Protein abundance in undifferentiated LUHMES human neural progenitor cells (differentiation day 0), chymotryptic digest (rows 1–369 of 3698)

LUHMES are human mesencephalic cells immortalized with a tetracycline-controlled v-myc gene. They proliferate as neural progenitors in bFGF-containing medium. Adding doxycycline switches off v-myc, and together with GDNF and dibutyryl-cAMP this drives them within about six days into post-mitotic, dopaminergic-like neurons. These whole-cell lysates were taken at day 0, the progenitor stage, and digested with chymotrypsin instead of trypsin, which yields a different and smaller set of detectable peptides.

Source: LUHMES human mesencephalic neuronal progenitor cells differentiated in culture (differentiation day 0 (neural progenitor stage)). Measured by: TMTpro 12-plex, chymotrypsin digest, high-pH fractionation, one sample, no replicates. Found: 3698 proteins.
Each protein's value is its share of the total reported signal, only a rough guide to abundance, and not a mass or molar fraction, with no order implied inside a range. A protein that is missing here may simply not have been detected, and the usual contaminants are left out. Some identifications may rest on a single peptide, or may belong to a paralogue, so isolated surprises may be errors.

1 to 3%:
• HSPA8

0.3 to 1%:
• ACTB
• ALDOA
• CCT2
• CLTC
• DHX9
• DYNC1H1
• EEF1A1
• EEF2
• EIF4A1
• ENO1
• FASN
• FSCN1
• GAPDH
• GPI
• H1-5
• HNRNPA2B1
• HNRNPU
• HSP90AA1
• HSP90AB1
• HSP90B1
• HSPA9
• HSPD1
• HSPH1
• LDHA
• LDHB
• LTA4H
• MAP1B
• NCL
• PDIA3
• PPIA
• PRKDC
• TUBA1A
• TUBB4B
• XRCC5
• XRCC6

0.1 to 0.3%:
• ACADM
• ACAT1
• ACLY
• ACO2
• ANP32A
• ASS1
• ATIC
• ATP2A2
• ATP5F1A
• ATP5F1B
• BANF1
• BLMH
• C1QBP
• CAD
• CALR
• CANX
• CAPRIN1
• CCT3
• CCT4
• CCT5
• CCT6A
• CCT7
• CCT8
• CFL1
• CHD4
• CKB
• CNDP2
• CSE1L
• DBN1
• DDB1
• DDX1
• DDX17
• DDX39B
• DDX3X
• DDX5
• DHX15
• DNAJC8
• DPYSL2
• EEF1G
• EIF3A
• EIF3B
• EIF3CL
• EIF3I
• EIF3L
• EIF4A3
• EIF4B
• EIF4G1
• EIF4H
• EIF5A
• EPRS1
• ESD
• EZR
• FDPS
• FKBP4
• FUS
• GANAB
• GARS1
• GDI2
• GLUD1
• GMPS
• GSTP1
• GTF2I
• H2AC21
• H2AC25
• H2BC21
• H3-3A
• H4C1
• HMGB1
• HMGCS1
• HNRNPA1
• HNRNPA3
• HNRNPD
• HNRNPDL
• HNRNPF
• HNRNPH1
• HNRNPH3
• HNRNPK
• HNRNPL
• HNRNPM
• HNRNPUL2
• HSPA4
• HSPA5
• HSPE1
• IARS1
• IGF2BP1
• ILF3
• IPO5
• KPNA2
• KPNB1
• LARS1
• LMNB1
• LRPPRC
• MAT2A
• MATR3
• MDH1
• MDH2
• MTHFD1
• MTPN
• MYH10
• NACA
• NARS1
• NONO
• NPM1
• NUMA1
• P4HB
• PA2G4
• PABPC1
• PAICS
• PARK7
• PARP1
• PCBP1
• PCNA
• PDIA4
• PDIA6
• PEBP1
• PFAS
• PFN1
• PGD
• PGK1
• PHB1
• PKM
• PPA1
• PPIB
• PRDX1
• PRDX2
• PRDX3
• PRDX6
• PRKCSH
• PRMT1
• PRPF19
• PRPF8
• PSAT1
• PSMA3
• PSMA5
• PSMD2
• PSMD3
• PTBP1
• RAB1A
• RACK1
• RAD23B
• RAN
• RANBP1
• RBMX
• RCC2
• RHOA
• RPL10
• RPL11
• RPL13A
• RPL17
• RPL19
• RPL3
• RPL30
• RPL4
• RPL5
• RPL7
• RPL7A
• RPL8
• RPLP0
• RPN2
• RPS12
• RPS14
• RPS18
• RPS2
• RPS25
• RPS27A
• RPS4X
• RPS6
• RPS7
• RPS8
• RPSA
• RRP12
• RUVBL1
• RUVBL2
• SERBP1
• SET
• SF3B3
• SFPQ
• SHMT2
• SLC25A5
• SLC25A6
• SMARCA5
• SND1
• SNRNP200
• SPTAN1
• SRSF1
• SRSF3
• SRSF6
• SSB
• SSRP1
• STIP1
• STRAP
• SUB1
• SUPT16H
• SYNCRIP
• TCP1
• TKT
• TOP1
• TPI1
• TPP2
• TRAP1
• TRIM28
• TUFM
• TXNRD1
• U2AF1
• UBA1
• UCHL1
• UQCRC1
• VCP
• VDAC1
• VDAC2
• VDAC3
• VIM
• WDR1
• YBX1
• YWHAE
• YWHAQ
• YWHAZ

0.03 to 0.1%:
• ABCE1
• ACAT2
• ACTN4
• AHCY
• AKR1B1
• ALDH18A1
• ALDH7A1
• ANP32B
• APEX1
• ATP5F1C
• BCAT1
• BUB3
• BZW1
• CAND1
• CBX3
• CDK1
• CHCHD3
• CLIC1
• COPA
• COPB2
• COX4I1
• CRMP1
• CS
• CSDE1
• CSNK2A1
• CTSD
• DDX21
• DLD
• DYNC1I2
• EEF1B2
• EEF1D
• EIF3D
• EIF3E
• EIF3H
• ELAVL1
• ERP29
• EWSR1
• FABP5
• FH
• G3BP1
• GLRX3
• GSPT1
• H2AZ1
• HADHA
• HNRNPA0
• HNRNPC
• HNRNPR
• ILF2
• IMMT
• IMPDH2
• IPO7
• LMNB2
• MARS1
• MIF
• MRPS27
• MYBBP1A
• MYH9
• NAA15
• NAP1L1
• NASP
• NME2
• NPEPPS
• PGAM1
• PHGDH
• PPIF
• PPP2R1A
• PRMT5
• PSMA2
• PSMB5
• PSMC2
• PSMC4
• PSMD12
• PSPC1
• RAB11A
• RANBP2
• RARS1
• RBBP4
• RBM14
• RCN1
• RPL27
• RPL6
• RPN1
• RPS19
• RPS21
• RPS28
• RPS29
• RPS3A
• RPS9
• RRP9
• RSL1D1
• SF3B1
• SLC25A13
• SLC25A3
• SMAP
• SMC1A
• SMC3
• SNRNP70
• SNRPF
• SRRT
• SRSF9
• SUSD2
• TARS1
• TBCA
• TBCB
• TNPO1
• TOP2A
• TOP2B
• TPM4
• TRA2B
• TUBB3
• UBAP2L
• UQCRC2
• USP14
• USP5
• YWHAG
• YWHAH

The most abundant proteins are chaperones (HSPA8, HSP90), glycolytic enzymes (ENO1, GAPDH, ALDOA, LDHA/LDHB), translation factors and cytoskeletal proteins, as expected for a cultured cell line. Fatty acid synthase, ATP-citrate synthase, HMG-CoA synthase and phosphoserine aminotransferase rank high, which fits the biosynthetic activity of dividing progenitors, while MAP1B reflects the neural lineage. Very large proteins such as DNA-PKcs and cytoplasmic dynein heavy chain may rank higher here than their molar amount warrants, because summed peptide intensity favours long proteins.